## Mpped2 (Metallophosphoesterase MPPED2), Rattus norvegicus [B1WBP0]

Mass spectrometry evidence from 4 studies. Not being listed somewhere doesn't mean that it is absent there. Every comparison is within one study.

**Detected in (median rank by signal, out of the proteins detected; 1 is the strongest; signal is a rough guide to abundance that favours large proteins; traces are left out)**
  primitive heart tube: #4500 of 7100 (1 study)
  hippocampus: #5000 of 8000 (3 studies, 2300 to 5300)

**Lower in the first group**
  NHE6 knockout vs wild type, in hippocampus of 8.5-month-old male rats: 1.4-fold (n=7)